== Homo sapiens ZNF440, Zinc finger protein 440 ==

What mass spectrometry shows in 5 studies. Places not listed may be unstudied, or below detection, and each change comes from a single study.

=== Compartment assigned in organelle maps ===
nucleus; NCI-H2009 cells, NCI-H727 cells

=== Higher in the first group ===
human KASUMI-2 acute lymphoblastic leukemia cells; triciribine (24 h) vs DMSO (24 h): 1.8-fold (n=4)
human SEM B-cell acute lymphoblastic leukemia cells carrying an auxin-inducible degron on CTCF; CTCF degradation by IAA (48 h) vs untreated: 1.4-fold (n=3)

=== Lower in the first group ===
human HEK-293 cells; ferric ammonium citrate vs vehicle: 2.1-fold (n=3)
human PC3 cells; compound T (48 h) vs DMSO: 2.1-fold (n=3)